Title: HSD17B4 (Hydroxysteroid (17-beta) dehydrogenase 4), Bos taurus

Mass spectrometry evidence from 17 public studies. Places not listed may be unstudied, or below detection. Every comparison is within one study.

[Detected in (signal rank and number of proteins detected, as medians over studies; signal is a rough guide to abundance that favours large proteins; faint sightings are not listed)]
- kidney [#71 of 5200 (1 study)]
- myoblasts [#390 of 4800 (1 study)]
- MDBK cells [#580 of 3100 (1 study)]
- rumen epithelium [#590 of 3000 (1 study)]
- MDBK cells (Bos taurus with Caprine alphaherpesvirus 1) [#620 of 3100 (1 study)]
- 4-6 cell embryo [#450 of 1600 (1 study)]
- 8-12 cell embryo [#460 of 1600 (1 study)]
- blastocyst [#570 of 2200 (2 studies, 430 to 710)]
- arcuate nucleus [#830 of 4300 (1 study)]
- oocytes [#420 of 840 (1 study)]
- testis [#990 of 4400 (1 study)]
- embryo [#640 of 1700 (1 study)]
- granulosa cells [#1000 of 4100 (1 study)]
- corpus luteum [#700 of 1700 (1 study)]
- cumulus cells [#780 of 2100 (1 study)]
- anterior pituitary [#1100 of 3800 (1 study)]
- endometrial epithelial cells [#860 of 1700 (1 study)]

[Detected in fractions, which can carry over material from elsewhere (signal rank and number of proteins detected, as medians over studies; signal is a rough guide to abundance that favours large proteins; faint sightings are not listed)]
- rod outer segments, membranes [#670 of 2900 (1 study)]

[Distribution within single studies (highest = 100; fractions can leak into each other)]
- endometrium decellularized extracellular matrix 100, ovarian medulla decellularized extracellular matrix 38, oviduct decellularized extracellular matrix 21

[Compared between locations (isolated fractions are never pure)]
- endometrium vs oviduct — Bos taurus decellularized extracellular matrix — 4.1x higher (n=10)